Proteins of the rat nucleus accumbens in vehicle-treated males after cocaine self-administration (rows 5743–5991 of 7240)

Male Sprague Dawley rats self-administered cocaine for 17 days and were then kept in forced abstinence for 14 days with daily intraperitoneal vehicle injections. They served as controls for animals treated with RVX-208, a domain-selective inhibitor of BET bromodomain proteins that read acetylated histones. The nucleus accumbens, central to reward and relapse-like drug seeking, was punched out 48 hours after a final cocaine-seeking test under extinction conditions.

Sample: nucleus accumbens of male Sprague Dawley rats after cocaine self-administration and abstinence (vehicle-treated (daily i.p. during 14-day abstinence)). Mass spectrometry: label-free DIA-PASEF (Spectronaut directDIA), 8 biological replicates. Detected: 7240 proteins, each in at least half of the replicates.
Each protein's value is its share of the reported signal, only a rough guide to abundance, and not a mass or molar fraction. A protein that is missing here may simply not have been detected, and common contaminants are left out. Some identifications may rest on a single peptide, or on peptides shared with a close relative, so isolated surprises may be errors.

gene name	accession	name	share (ppm)
Baiap3	F1LVS1	BAI1-associated protein 3	21
Lingo3	D3ZW19	Leucine rich repeat and Ig domain containing 3	21
Cuedc1	Q5PQP8	CUE domain containing 1	21
Erich5	F1M6T7	Glutamate-rich 5	21
Pex11b	A0A8I5ZPC8	Peroxisomal biogenesis factor 11 beta	21
Sf3a2	Q6AXT8	Splicing factor 3A subunit 2	21
Akap8	Q63014	A-kinase anchor protein 8	21
Mrps11	D4A040	Mitochondrial ribosomal protein S11	21
Spast	A0A0G2K590	Spastin	21
Zfp385b	A0A0G2K4A6	Zinc finger protein 385B	21
Guf1	A0A8I6AG47	GTP binding elongation factor GUF1	21
Upf3b	A0A0U1RRP3	UPF3B, regulator of nonsense mediated mRNA decay	21
Itpk1	A0A0G2K7L4	Inositol-tetrakisphosphate 1-kinase	21
Parva	Q9HB97	Alpha-parvin	21
Xpot	A0A8I5ZT11	Exportin-T	21
Usp19	A0A0G2JVN4	ubiquitinyl hydrolase 1	21
Bin2a	E9PSK3	Beta-galactosidase	21
Aph1a	F7EYZ3	Gamma-secretase subunit APH-1	21
Sdhaf1	B0K036	Succinate dehydrogenase assembly factor 1, mitochondrial	21
Pdgfrb	Q05030	Platelet-derived growth factor receptor beta	21
Bpnt2	D4AD37	Golgi-resident adenosine 3',5'-bisphosphate 3'-phosphatase	21
Vstm2a	D3ZM70	V-set and transmembrane domain containing 2A	21
Pde7b	A0A8I5ZWQ4	Phosphodiesterase	21
Myl9	B0BMS8	Myosin regulatory light polypeptide 9	21
Hdac4	A0A8L2UKG8	Histone deacetylase	21
Cstpp1	Q5M9F0	Centriolar satellite-associated tubulin polyglutamylase complex regulator 1	21
Snx25	A0A8I5ZS17	Sorting nexin 25	21
Nsmf	A0A140TAI4	NMDA receptor synaptonuclear signaling and neuronal migration factor	20
N4bp1	D3ZT79	NEDD4-binding protein 1	20
Tbc1d4	A0A8I6ABF1	TBC1 domain family, member 4	20
Ik	A0A8I6GLR2	WD repeat domain 55	20
Plekhb1	Q9WU68	Pleckstrin homology domain-containing family B member 1	20
Fam98c	A0A8I6AIQ3	Family with sequence similarity 98, member C	20
Adss1	A0A8I6A7H6	Adenylosuccinate synthetase	20
Map3k20	A0A8I5Y262	Mitogen-activated protein kinase kinase kinase 20	20
Ppfibp1	A0A8I6AGP2	PPFIA binding protein 1	20
Ralgdsl2	Q6MGC5	Ral guanine nucleotide dissociation stimulator-like 2	20
Pom121	P52591	Nuclear envelope pore membrane protein POM 121	20
Lims1	A0A8I5ZKY9	LIM and senescent cell antigen-like-containing domain protein	20
Fen1	Q5XIP6	Flap endonuclease 1	20
Ubl7	A0A8I5ZWS3	Ubiquitin-like 7	20
Cd55	A0A8I5XWT0	CD55 molecule (Cromer blood group)	20
Slc4a1ap	A0A8I6A1K0	Solute carrier family 4 member 1 adaptor protein	20
Ezh2	A0A8I6AHI4	Histone-lysine N-methyltransferase EZH2	20
Tspan4	A0A8I5Y7S7	Tetraspanin 4	20
Trmt5	A0A0G2JU45	tRNA (guanine(37)-N1)-methyltransferase	20
Orm1	P02764	Alpha-1-acid glycoprotein	20
Ric8b	A0A0G2JV09	Synembryn	20
Gpatch11	F1LV52	G patch domain-containing protein 11	20
Ints11	Q3MHC2	Integrator complex subunit 11	20
Zdbf2	A0A8I6AG48	Zinc finger, DBF-type containing 2	20
Aars2	D3ZX08	Alanine--tRNA ligase, mitochondrial	20
Egln1	A0A8I5Y5B5	hypoxia-inducible factor-proline dioxygenase	20
Antkmt	D4A1T7	Adenine nucleotide translocase lysine methyltransferase	20
Rprd2	A0A0G2JTD1	Regulation of nuclear pre-mRNA domain containing 2	20
Zbtb21	A0A8I5Y585	Zinc finger and BTB domain containing 21	20
Qrich1	A0A8I6AW46	Glutamine-rich 1	20
Ebna1bp2	M0RDZ0	EBNA1 binding protein 2	20
Neto2	C6K2K4	Neuropilin and tolloid-like protein 2	20
Adcy2	P26769	Adenylate cyclase type 2	20
Arhgef6	Q5XXR3	Rho guanine nucleotide exchange factor 6	20
Yrdc	Q499R4	Threonylcarbamoyl-AMP synthase	20
Ccdc92	D3ZBX9	Coiled-coil domain containing 92	20
Itga1	P18614	Integrin alpha-1	20
Ark2n	A0A8I5ZW45	RIKEN cDNA 8030462N17 gene	20
Bckdk	Q00972	Branched-chain alpha-ketoacid dehydrogenase kinase	20
ENSRNOG00000067037	A0A8I6AKA6	Acetyl-CoA acetyltransferase, cytosolic	20
Eml6	A0A8I6A7A1	EMAP like 6	20
Syne1	A0A8I6B1X1	Spectrin repeat containing nuclear envelope protein 1	20
Tspan33	D3Z967	Tetraspanin	20
Pcdhgc5	C6JUM5	Protocadherin gamma C5	20
Derpc	B2RYL1	Decreased expression in renal and prostate cancer protein	20
P20762	P20762	Ig gamma-2C chain C region	20
Trhde	Q10836	Thyrotropin-releasing hormone-degrading ectoenzyme	20
Arl5a	P51646	ADP-ribosylation factor-like protein 5A	20
Als2	P0C5Y8	Alsin	20
Ankhd1	A0A0G2K916	Eukaryotic translation initiation factor 4E binding protein 3	20
Ddx41l1	A0A8I6AB28	RNA helicase	20
Cacul1	Q5XI53	CDK2-associated and cullin domain-containing protein 1	20
Pla2g15	Q675A5	Lysosomal phospholipase A and acyltransferase	20
Serpinc1	F7EY53	Antithrombin-III	20
Mtrf1l	Q4V7E5	Peptide chain release factor 1-like, mitochondrial	20
LOC134485539	A0A8I6ADP1	Eukaryotic translation initiation factor 4 gamma 2	20
Slc35f3	M0RA35	Solute carrier family 35, member F3	20
Kctd5	B5DEL1	BTB/POZ domain-containing protein KCTD5	20
Bcl2l2	O88996	Bcl-2-like protein 2	20
Chtopl1	M0RDD7	Chromatin target of PRMT1-like 1	20
Tafa5	M0R7X9	Chemokine-like protein TAFA-5	20
Tfip11	Q5U2Y6	Tuftelin-interacting protein 11	20
Pnck	O70150	Calcium/calmodulin-dependent protein kinase type 1B	20
Pisd	D3ZAW2	Phosphatidylserine decarboxylase proenzyme, mitochondrial	20
Ergic2	A0A0G2JYN4	Endoplasmic reticulum-Golgi intermediate compartment protein	20
Nelfe	A0A8J8XR86	Negative elongation factor E	20
Unc13c	Q62770	Protein unc-13 homolog C	20
Mtss2	D4A3S6	MTSS I-BAR domain containing 2	20
Prpf4	D4A7J8	Pre-mRNA processing factor 4	20
Sbf2	A0A0G2K1T3	SET binding factor 2	20
Gigyf1	D3ZQJ3	GRB10 interacting GYF protein 1	20
Sowaha	A0A0G2K6W3	Sosondowah ankyrin repeat domain family member A	20
Zc3h7b	A0A0G2K214	Zinc finger CCCH-type containing 7B	20
Ncbp2as2	A0A8I5ZKK5	NCBP2 antisense 2 (head to head)	20
Lyst	A0A0G2K5V4	Lysosomal trafficking regulator	20
Gas2l1	D3ZR69	Growth arrest-specific 2 like 1	20
Ca3	P14141	Carbonic anhydrase 3	20
Dusp23	D3ZRL3	protein-tyrosine-phosphatase	20
Samd8	A0A8I6ARL7	Sterile alpha motif domain containing 8	20
Tmed5	Q6AXN3	Transmembrane emp24 domain-containing protein 5	20
Ildr2	D3ZGJ1	Immunoglobulin-like domain containing receptor 2	20
Tmem263	A0A8I6AQR3	Transmembrane protein 263	20
Tfcp2	A0A8I6AB07	Transcription factor CP2	20
Pds5b	A0A8I6GAU9	PDS5 cohesin associated factor B	20
Ilvbl	D4ACG2	2-hydroxyacyl-CoA lyase 2	20
Cstf3	F1M4W7	Cleavage stimulation factor subunit 3	20
Caskin2	D4A9T0	Cask-interacting protein 2	20
Washc3	A0A8I6ATX8	WASH complex subunit 3	20
Irf2bp1	D4AAZ8	Interferon regulatory factor 2 binding protein 1	20
Hrg	Q99PS8	Histidine-rich glycoprotein	20
Tbc1d22b	A6JJV3	TBC domain-containing protein	20
Spta1	D4A678	Spectrin, alpha, erythrocytic 1	20
Fmr1	Q80WE1	Fragile X messenger ribonucleoprotein 1	20
Fbxl18	A0A8I6AEK2	F-box and leucine-rich repeat protein 18	20
Slc25a36	D4ACN9	Solute carrier family 25 member 36	20
Rrs1	A1A5P2	Ribosome biogenesis regulatory protein homolog	20
Dock11	A0A0G2JV16	Dedicator of cytokinesis 11	20
Dars2	Q3KRD0	Aspartate--tRNA ligase, mitochondrial	20
Slc35d3	D4A5L7	Solute carrier family 35, member D3	20
Atrnl1	A0A8I5Y1Z3	Attractin like 1	20
Hhatl	A0A8I6AP12	Hedgehog acyltransferase-like	20
Prkch	Q64617	Protein kinase C eta type	20
Smpd4	A0A8I5ZPX8	Sphingomyelin phosphodiesterase 4	20
Mtmr10	G3V810	Myotubularin related protein 10	20
Abca1	A0A8I5ZLK5	ATP binding cassette subfamily A member 1	20
Derl1	A0A8I6AIT0	Derlin	20
Nat8l	D3ZVU9	N-acetylaspartate synthetase	20
Slc35g2	Q5M7A3	Solute carrier family 35 member G2	20
Jph1	D3ZQ55	Junctophilin	20
Klhl40	D4AA43	Kelch-like family member 40	19
Lpcat2	P0C1Q3	Lysophosphatidylcholine acyltransferase 2	19
Stk38l	A4GW50	Serine/threonine kinase 38 like	19
Atg101	Q6AY69	Autophagy-related protein 101	19
Polb	P06766	DNA polymerase beta	19
Ncoa1	A0A0G2JZG4	Nuclear receptor coactivator	19
Fer	P09760	Tyrosine-protein kinase Fer	19
LOC102555377	A0A8I6A283	Zinc finger protein 182-like	19
Lrrc75a	A0A8I6AZX8	Leucine rich repeat containing 75A	19
Lmo4	Q5PPG8	LIM domain only 4	19
Eif2s3y	C9WPN6	Eukaryotic translation initiation factor 2 subunit 3, Y-linked	19
Limd2	Q4KM31	LIM domain-containing protein 2	19
Ppip5k1	P0C644	Inositol hexakisphosphate and diphosphoinositol-pentakisphosphate kinase 1	19
Ptpro	A0A8I5YC57	protein-tyrosine-phosphatase	19
Rnf220	A0A8I6AQ97	Ring finger protein 220	19
Fbln1	A0A0G2JY81	Fibulin-1	19
Nek4	A0A8I5ZKL8	non-specific serine/threonine protein kinase	19
Phlpp2	D4A254	PH domain and leucine rich repeat protein phosphatase 2	19
Pdcd4	Q9JID1	Programmed cell death protein 4	19
Psmb10	Q4KM35	Proteasome subunit beta type-10	19
LOC134482366	D3ZGE8	Splicing factor YJU2	19
C2h1orf52	A0A8I6AL75	Similar to human chromosome 1 open reading frame 52	19
Fkbp15	A0A8I6AIX4	peptidylprolyl isomerase	19
Mapk4	G3V9J9	mitogen-activated protein kinase	19
Mthfd2l	D3ZUA0	Bifunctional methylenetetrahydrofolate dehydrogenase/cyclohydrolase 2, mitochondrial	19
Hmgn5	B4F777	High mobility group nucleosome-binding domain-containing protein 5	19
Znrf2	M0RBD9	RING-type E3 ubiquitin transferase	19
Dnaaf2	Q5FVL7	Protein kintoun	19
Sgce	Q6YAT4	Epsilon-sarcoglycan	19
Fam89b	Q566R4	Leucine repeat adapter protein 25	19
B9d1	P0C5J2	B9 domain-containing protein 1	19
P4htm	D3ZJG3	Prolyl 4-hydroxylase, transmembrane	19
Cog1	A0A8I6AFV4	Conserved oligomeric Golgi complex subunit 1	19
Vasp	F7EWC1	Vasodilator-stimulated phosphoprotein	19
Ss18l1	Q91XJ0	Calcium-responsive transcription coactivator	19
Mpdz	O55164	Multiple PDZ domain protein	19
Brinp2	Q8K1M8	BMP/retinoic acid-inducible neural-specific protein 2	19
Gpam	P97564	Glycerol-3-phosphate acyltransferase 1, mitochondrial	19
F3	P42533	Tissue factor	19
Fgd1	A0A8I5ZMG2	FYVE, RhoGEF and PH domain containing 1	19
Vps13d	A0A0G2JYD4	Vacuolar protein sorting 13 homolog D	19
Elapor2	A0A8I6AGD6	Endosome-lysosome associated apoptosis and autophagy regulator family member 2	19
Trim33	D3ZUK4	Tripartite motif-containing 33	19
Plekha1	A0A8I5ZUX8	Pleckstrin homology domain containing A1	19
Rab30	Q5BK72	RAB30, member RAS oncogene family	19
Wdsub1	Q5FVN8	WD repeat, SAM and U-box domain-containing protein 1	19
Rpp14	A0A8I6A0M8	Ribonuclease P/MRP subunit p14	19
Rcc1l	D4AE90	RCC1 like	19
Sorbs2	A0A8I5ZQ23	Sorbin and SH3 domain containing 2	19
Luc7l	A0A8I6A458	LUC7-like	19
Man1c1	A0A8I5ZVG8	alpha-1,2-Mannosidase	19
Cnot10	Q5XIA4	CCR4-NOT transcription complex subunit 10	19
Kcnab1	P63144	Voltage-gated potassium channel subunit beta-1	19
Plekhd1	B1WBU8	Pleckstrin homology domain-containing family D member 1	19
ENSRNOG00000065543	A0A8I5ZYT7	Histidine kinase/HSP90-like ATPase domain-containing protein	19
Oxa1l	D3ZRH1	OXA1L, mitochondrial inner membrane protein	19
Gid4	A0A8I5ZTC0	GID complex subunit 4	19
Eif4enif1	A0A8I5Y7I8	Eukaryotic translation initiation factor 4E nuclear import factor 1	19
Nipbl	A0A8I5ZLR4	Nipped-B protein	19
Cox11	D3ZNJ0	Cytochrome c oxidase copper chaperone COX11	19
Tmem120a	Q5HZE2	Transmembrane protein 120A	19
Erbb4	Q62956	Receptor tyrosine-protein kinase erbB-4	19
Kti12	A0A8I6ANB9	Protein KTI12 homolog	19
Uvrag	D3ZKE1	UV radiation resistance associated	19
Ndc1	Q6AXN4	Nucleoporin NDC1	19
Asic4	Q9JHS6	Acid-sensing ion channel 4	19
ENSRNOG00000066203	A0A8I5ZYV4	Ig-like domain-containing protein	19
Tmem245	D3ZXD8	Transmembrane protein 245	19
Sh3bp1	D3ZFJ3	SH3 domain-binding protein 1	19
G6pc3	Q6AZ83	Glucose-6-phosphatase 3	19
Asf1a	D3ZFM1	Anti-silencing function 1A histone chaperone	19
Ngly1	Q5XI55	Peptide-N(4)-(N-acetyl-beta-glucosaminyl)asparagine amidase	19
Inpp5d	P97573	Phosphatidylinositol 3,4,5-trisphosphate 5-phosphatase 1	19
Txnrd3	A0A0G2K0G3	thioredoxin-disulfide reductase	19
Adarb1	P51400	Double-stranded RNA-specific editase 1	19
Phactr3	Q6RFY2	Phosphatase and actin regulator 3	19
Prelid3a	D3ZAN9	PRELI domain containing 3A	19
ENSRNOG00000063148	A0A8I6AEV5	Ig-like domain-containing protein	19
Plekhm2	A0A8I6A4P1	Pleckstrin homology and RUN domain containing M2	19
Zfp512	A0A8I5Y8D3	Zinc finger protein 512	19
Or14c43	A0A8I6A6E8	Olfactory receptor family 14 subfamily C member 43	19
Plxdc1	D3ZEE4	Plexin domain containing 1	19
Lyz1	P00697	Lysozyme C-1	19
Ulk3	D3ZHP7	Serine/threonine-protein kinase ULK3	19
Ubac2	A0A8I6AW27	UBA domain containing 2	19
Nif3l1	Q4V7D6	NIF3-like protein 1	19
Abhd17b	Q6AY17	Alpha/beta hydrolase domain-containing protein 17B	19
Tmem87b	D4A7B6	Transmembrane protein 87B	19
Exd2	F7FEI8	Exonuclease 3'-5' domain containing 2	19
Znf830	Q3MHS2	Zinc finger protein 830	19
Gab2	F1LSR2	GRB2-associated binding protein 2	19
Kcnd3	Q62897	A-type voltage-gated potassium channel KCND3	19
Sdhaf2	Q5RJQ7	Succinate dehydrogenase assembly factor 2, mitochondrial	19
Bnip3	A0A8I6AQ99	BCL2 interacting protein 3	18
Msmo1	O35532	Methylsterol monooxygenase 1	18
Bicd1	A0A8I5ZKI9	BICD cargo adaptor 1	18
Lsm3	D4A7U6	U6 snRNA-associated Sm-like protein LSm3	18
Lgi2	B5DF14	Leucine-rich repeat LGI family, member 2	18
Fam117b	F1M8D5	Family with sequence similarity 117, member B	18
Fam8a1	D4ACR7	Family with sequence similarity 8, member A1	18
Pcif1	D4A417	Phosphorylated CTD interacting factor 1	18
Xrcc5	G3V817	X-ray repair cross-complementing protein 5	18
Dnajc24	F1M2S2	DnaJ heat shock protein family (Hsp40) member C24	18
Washc1	B2RYF7	WASH complex subunit 1	18
Naa20	A0A8I6AUK2	N-alpha-acetyltransferase 20	18
Smdt1	A0A8I6ASM9	Essential MCU regulator, mitochondrial	18
Cdc123	Q62834	Translation initiation factor eIF2 assembly protein	18
Phf14	A0A0G2K7P2	PHD finger protein 14	18
Hps5	A0A0G2JWL2	Hermansky-Pudlak syndrome 5 protein homolog	18
N4bp2l1	A0A0G2K1B7	NEDD4 binding protein 2-like 1	18
Apba2	O35431	Amyloid-beta A4 precursor protein-binding family A member 2	18
Nt5dc2	Q6Q0N3	5'-nucleotidase domain-containing protein 2	18
Hcls1	F7F5Q9	Hematopoietic cell specific Lyn substrate 1	18